## Chemicals on metal surfaces such as door handles in office, research and teaching buildings

Cotton swabs were wiped over metal surfaces, many of them frequently touched door handles including restroom doors, in office, research and teaching buildings. The collected material was extracted with aqueous ethanol and analyzed by reversed-phase LC-MS/MS in positive mode. Hands transfer skin secretions, cosmetics and even excreted drug metabolites onto such surfaces.

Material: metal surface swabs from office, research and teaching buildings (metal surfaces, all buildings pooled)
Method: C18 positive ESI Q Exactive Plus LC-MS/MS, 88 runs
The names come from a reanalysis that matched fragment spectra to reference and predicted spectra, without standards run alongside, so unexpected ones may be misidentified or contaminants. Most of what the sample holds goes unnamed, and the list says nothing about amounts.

| molecule | runs seen in |
| --- | --- |
| Azelaic acid | 33/88 |
| Dexpanthenol | 26/88 |
| Urocanic acid | 20/88 |
| Aspartic acid | 12/88 |
| Testosterone | 8/88 |
| Sebacic acid | 7/88 |
| Bis(2,2,6,6-tetramethyl-4-piperidyl) sebacate | 5/88 |
| Threohydrobupropion | 5/88 |

Urocanic acid, azelaic acid and dexpanthenol reflect skin contact and hand or personal-care products. Threohydrobupropion is a metabolite of the antidepressant bupropion that reaches surfaces via skin, and bis(2,2,6,6-tetramethyl-4-piperidyl) sebacate is a light stabilizer added to plastics and coatings.